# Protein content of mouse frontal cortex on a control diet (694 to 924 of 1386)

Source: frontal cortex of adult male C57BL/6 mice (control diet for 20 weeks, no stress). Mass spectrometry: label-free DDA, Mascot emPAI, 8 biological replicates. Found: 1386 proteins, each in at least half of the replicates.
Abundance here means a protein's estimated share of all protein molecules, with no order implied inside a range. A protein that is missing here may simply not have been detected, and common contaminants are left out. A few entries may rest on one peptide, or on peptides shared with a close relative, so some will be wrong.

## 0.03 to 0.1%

| gene | description |
| --- | --- |
| Ahsa1 | Activator of 90 kDa heat shock protein ATPase homolog 1 |
| Arl6ip5 | PRA1 family protein 3 |
| Cdc37 | Hsp90 co-chaperone Cdc37 |
| Glrx | Glutaredoxin-1 |
| Hadha | Trifunctional enzyme subunit alpha, mitochondrial |
| Ndufb9 | NADH dehydrogenase [ubiquinone] 1 beta subcomplex subunit 9 |
| Pip4k2b | Phosphatidylinositol 5-phosphate 4-kinase type-2 beta |
| Ppid | Peptidyl-prolyl cis-trans isomerase D |
| Tom1l2 | TOM1-like protein 2 |
| Txndc17 | Thioredoxin domain-containing protein 17 |

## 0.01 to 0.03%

| gene name | description |
| --- | --- |
| Aars1 | Alanine--tRNA ligase, cytoplasmic |
| Abhd12 | Lysophosphatidylserine lipase ABHD12 |
| Abracl | Costars family protein ABRACL |
| Acadl | Long-chain specific acyl-CoA dehydrogenase, mitochondrial |
| Acat2 | Acetyl-CoA acetyltransferase, cytosolic |
| Acot9 | Acyl-coenzyme A thioesterase 9, mitochondrial |
| Acsl6 | Long-chain-fatty-acid--CoA ligase 6 |
| Adh1 | Alcohol dehydrogenase 1 |
| Ahcy | Adenosylhomocysteinase |
| Aifm1 | Apoptosis-inducing factor 1, mitochondrial |
| Ak4 | Adenylate kinase 4, mitochondrial |
| Alcam | CD166 antigen |
| Aldh1a1 | Aldehyde dehydrogenase 1A1 |
| Aldh1l1 | Cytosolic 10-formyltetrahydrofolate dehydrogenase |
| Aldh6a1 | Methylmalonate-semialdehyde/malonate-semialdehyde dehydrogenase [acylating], mitochondrial |
| Apoa1 | Apolipoprotein A-I |
| Apoa2 | Apolipoprotein A-II |
| App | Amyloid-beta precursor protein |
| Aprt | Adenine phosphoribosyltransferase |
| Arfgap1 | ADP-ribosylation factor GTPase-activating protein 1 |
| Arl1 | ADP-ribosylation factor-like protein 1 |
| Arl3 | ADP-ribosylation factor-like protein 3 |
| Arpc5 | Actin-related protein 2/3 complex subunit 5 |
| Arrb1 | Beta-arrestin-1 |
| Ass1 | Argininosuccinate synthase |
| Atl1 | Atlastin-1 |
| Atp1b3 | Sodium/potassium-transporting ATPase subunit beta-3 |
| Atp6v0d1 | V-type proton ATPase subunit d 1 |
| Auh | Methylglutaconyl-CoA hydratase, mitochondrial |
| Bcan | Brevican core protein |
| Bcas1 | Breast carcinoma-amplified sequence 1 homolog |
| Blvra | Biliverdin reductase A |
| Blvrb | Flavin reductase (NADPH) |
| Cab39 | Calcium-binding protein 39 |
| Cacna2d1 | Voltage-dependent calcium channel subunit alpha-2/delta-1 |
| Camk4 | Calcium/calmodulin-dependent protein kinase type IV |
| Cbx3 | Chromobox protein homolog 3 |
| Ccl20 | C-C motif chemokine 20 |
| Cd200 | OX-2 membrane glycoprotein |
| Cd9 | CD9 antigen |
| Cdk5 | Cyclin-dependent kinase 5 |
| Cds2 | Phosphatidate cytidylyltransferase 2 |
| Cdv3 | Protein CDV3 |
| Chchd3 | MICOS complex subunit Mic19 |
| Clu | Clusterin |
| Cops6 | COP9 signalosome complex subunit 6 |
| Cops8 | COP9 signalosome complex subunit 8 |
| Coro1c | Coronin-1C |
| Cpne6 | Copine-6 |
| Cryz | Quinone oxidoreductase |
| Csnk2a1 | Casein kinase II subunit alpha |
| Ctbp1 | C-terminal-binding protein 1 |
| Ctnnb1 | Catenin beta-1 |
| Cyb5r3 | NADH-cytochrome b5 reductase 3 |
| Cyfip2 | Cytoplasmic FMR1-interacting protein 2 |
| Dap | Death-associated protein 1 |
| Decr1 | 2,4-dienoyl-CoA reductase [(3E)-enoyl-CoA-producing], mitochondrial |
| Diras1 | GTP-binding protein Di-Ras1 |
| Dlg1 | Disks large homolog 1 |
| Dmtn | Dematin |
| Dnaja2 | DnaJ homolog subfamily A member 2 |
| Dync1li1 | Cytoplasmic dynein 1 light intermediate chain 1 |
| Ehd3 | EH domain-containing protein 3 |
| Eif4h | Eukaryotic translation initiation factor 4H |
| Enoph1 | Enolase-phosphatase E1 |
| Epb41l2 | Band 4.1-like protein 2 |
| Ermn | Ermin |
| Fahd2 | Fumarylacetoacetate hydrolase domain-containing protein 2A |
| Fam162a | Protein FAM162A |
| Fasn | Fatty acid synthase |
| Fdps | Farnesyl pyrophosphate synthase |
| Flot1 | Flotillin-1 |
| Fth1 | Ferritin heavy chain |
| Gad1 | Glutamate decarboxylase 1 |
| Gars1 | Glycine--tRNA ligase |
| Gcsh | Glycine cleavage system H protein, mitochondrial |
| Gdap1l1 | Ganglioside-induced differentiation-associated protein 1-like 1 |
| Get3 | ATPase GET3 |
| Glrx3 | Glutaredoxin-3 |
| Gnal | Guanine nucleotide-binding protein G(olf) subunit alpha |
| Gnb3 | Guanine nucleotide-binding protein G(I)/G(S)/G(T) subunit beta-3 |
| Gps1 | COP9 signalosome complex subunit 1 |
| Grcc10 | Protein C10 |
| Grm3 | Metabotropic glutamate receptor 3 |
| Gsk3a | Glycogen synthase kinase-3 alpha |
| Gsk3b | Glycogen synthase kinase-3 beta |
| Gsta4 | Glutathione S-transferase A4 |
| Guk1 | Guanylate kinase |
| H2ac4 | Histone H2A type 1-B |
| H3-5 | Histone H3.3C |
| Hadh | Hydroxyacyl-coenzyme A dehydrogenase, mitochondrial |
| Hepacam | Hepatic and glial cell adhesion molecule |
| Hmgb1 | High mobility group protein B1 |
| Hnrnph2 | Heterogeneous nuclear ribonucleoprotein H2 |
| Hnrnpl | Heterogeneous nuclear ribonucleoprotein L |
| Hypk | Huntingtin-interacting protein K |
| Igsf8 | Immunoglobulin superfamily member 8 |
| Impact | Protein IMPACT |
| Kiaa0513 | Uncharacterized protein KIAA0513 |
| Lancl1 | Glutathione S-transferase LANCL1 |
| Lap3 | Cytosol aminopeptidase |
| Letm1 | Mitochondrial proton/calcium exchanger protein |
| Lgi1 | Leucine-rich glioma-inactivated protein 1 |
| Lsamp | Limbic system-associated membrane protein |
| Lta4h | Leukotriene A-4 hydrolase |
| Ly6h | Lymphocyte antigen 6H |
| Lypla2 | Acyl-protein thioesterase 2 |
| Mag | Myelin-associated glycoprotein |
| Mal2 | Protein MAL2 |
| Map1b | Microtubule-associated protein 1B |
| Mapk3 | Mitogen-activated protein kinase 3 |
| Mapre2 | Microtubule-associated protein RP/EB family member 2 |
| Marcksl1 | MARCKS-related protein |
| Mcts1 | Malignant T-cell-amplified sequence 1 |
| Me3 | NADP-dependent malic enzyme, mitochondrial |
| Mgll | Monoglyceride lipase |
| Micos13 | MICOS complex subunit MIC13 |
| Mif | Macrophage migration inhibitory factor |
| Mpc2 | Mitochondrial pyruvate carrier 2 |
| Mpi | Mannose-6-phosphate isomerase |
| Mtnd1 | NADH-ubiquinone oxidoreductase chain 1 |
| Nap1l1 | Nucleosome assembly protein 1-like 1 |
| Naxe | NAD(P)H-hydrate epimerase |
| Ncam2 | Neural cell adhesion molecule 2 |
| Ncl | Nucleolin |
| Ndrg1 | Protein NDRG1 |
| Ndrg4 | Protein NDRG4 |
| Nebl | LIM zinc-binding domain-containing Nebulette |
| Nfasc | Neurofascin |
| Npy | Pro-neuropeptide Y |
| Nrcam | Neuronal cell adhesion molecule |
| Nt5c | 5'(3')-deoxyribonucleotidase, cytosolic type |
| Nutf2 | Nuclear transport factor 2 |
| Oat | Ornithine aminotransferase, mitochondrial |
| Pa2g4 | Proliferation-associated protein 2G4 |
| Pc | Pyruvate carboxylase, mitochondrial |
| Pccb | Propionyl-CoA carboxylase beta chain, mitochondrial |
| Pcnp | PEST proteolytic signal-containing nuclear protein |
| Pdcd6 | Programmed cell death protein 6 |
| Pde1a | Dual specificity calcium/calmodulin-dependent 3',5'-cyclic nucleotide phosphodiesterase 1A |
| Pde2a | cGMP-dependent 3',5'-cyclic phosphodiesterase |
| Pdia6 | Protein disulfide-isomerase A6 |
| Pfdn6 | Prefoldin subunit 6 |
| Pgls | 6-phosphogluconolactonase |
| Pgp | Glycerol-3-phosphate phosphatase |
| Picalm | Phosphatidylinositol-binding clathrin assembly protein |
| Pip4k2c | Phosphatidylinositol 5-phosphate 4-kinase type-2 gamma |
| Pip5k1c | Phosphatidylinositol 4-phosphate 5-kinase type-1 gamma |
| Ppm1e | Protein phosphatase 1E |
| Ppp5c | Serine/threonine-protein phosphatase 5 |
| Prkcsh | Glucosidase 2 subunit beta |
| Prxl2b | Prostamide/prostaglandin F synthase |
| Psap | Prosaposin |
| Psat1 | Phosphoserine aminotransferase |
| Psmb1 | Proteasome subunit beta type-1 |
| Psmb2 | Proteasome subunit beta type-2 |
| Psmb6 | Proteasome subunit beta type-6 |
| Psmc5 | 26S proteasome regulatory subunit 8 |
| Psmd13 | 26S proteasome non-ATPase regulatory subunit 13 |
| Psmd2 | 26S proteasome non-ATPase regulatory subunit 2 |
| Psmd4 | 26S proteasome non-ATPase regulatory subunit 4 |
| Ptges3 | Prostaglandin E synthase 3 |
| Pygm | Glycogen phosphorylase, muscle form |
| Rab18 | Ras-related protein Rab-18 |
| Rgs7 | Regulator of G-protein signaling 7 |
| Rheb | GTP-binding protein Rheb |
| Rhog | Rho-related GTP-binding protein RhoG |
| Rock2 | Rho-associated protein kinase 2 |
| Rogdi | Protein rogdi homolog |
| Rpl10a | Large ribosomal subunit protein uL1 |
| Rpl12 | Large ribosomal subunit protein uL11 |
| Rpl15 | Large ribosomal subunit protein eL15 |
| Rpl18 | Large ribosomal subunit protein eL18 |
| Rpl22 | Large ribosomal subunit protein eL22 |
| Rpl24 | Large ribosomal subunit protein eL24 |
| Rpl26 | Large ribosomal subunit protein uL24 |
| Rpl31 | Large ribosomal subunit protein eL31 |
| Rpl5 | Large ribosomal subunit protein uL18 |
| Rps10 | Small ribosomal subunit protein eS10 |
| Rps13 | Small ribosomal subunit protein uS15 |
| Rps15 | Small ribosomal subunit protein uS19 |
| Rps15a | Small ribosomal subunit protein uS8 |
| Rps16 | Small ribosomal subunit protein uS9 |
| Rps19 | Small ribosomal subunit protein eS19 |
| Rpsa | Small ribosomal subunit protein uS2 |
| Sar1a | Small COPII coat GTPase SAR1A |
| Sars1 | Serine--tRNA ligase, cytoplasmic |
| Sec22b | Vesicle-trafficking protein SEC22b |
| Septin4 | Septin-4 |
| Septin9 | Septin-9 |
| Set | Protein SET |
| Sirpa | Tyrosine-protein phosphatase non-receptor type substrate 1 |
| Slc30a3 | Probable proton-coupled zinc antiporter SLC30A3 |
| Slc6a11 | Sodium- and chloride-dependent GABA transporter 3 |
| Slc8a1 | Sodium/calcium exchanger 1 |
| Slc8a2 | Sodium/calcium exchanger 2 |
| Smap1 | Stromal membrane-associated protein 1 |
| Spr | Sepiapterin reductase |
| Srsf2 | Serine/arginine-rich splicing factor 2 |
| Strap | Serine-threonine kinase receptor-associated protein |
| Stx12 | Syntaxin-12 |
| Sub1 | Activated RNA polymerase II transcriptional coactivator p15 |
| Sult4a1 | Sulfotransferase 4A1 |
| Syngr1 | Synaptogyrin-1 |
| Synj2bp | Synaptojanin-2-binding protein |
| Tagln | Transgelin |
| Tardbp | TAR DNA-binding protein 43 |
| Timm8a2 | Putative mitochondrial import inner membrane translocase subunit Tim8 A-B |
| Tollip | Toll-interacting protein |
| Trappc3 | Trafficking protein particle complex subunit 3 |
| Tspan2 | Tetraspanin-2 |
| Tspan7 | Tetraspanin-7 |
| Tst | Thiosulfate sulfurtransferase |
| Txn2 | Thioredoxin, mitochondrial |
| Ube2d2 | Ubiquitin-conjugating enzyme E2 D2 |
| Ube2k | Ubiquitin-conjugating enzyme E2 K |
| Ugp2 | UTP--glucose-1-phosphate uridylyltransferase |
| Usp14 | Ubiquitin carboxyl-terminal hydrolase 14 |
| Vps26b | Vacuolar protein sorting-associated protein 26B |
| Wars1 | Tryptophan--tRNA ligase, cytoplasmic |
| Wasf1 | Actin-binding protein WASF1 |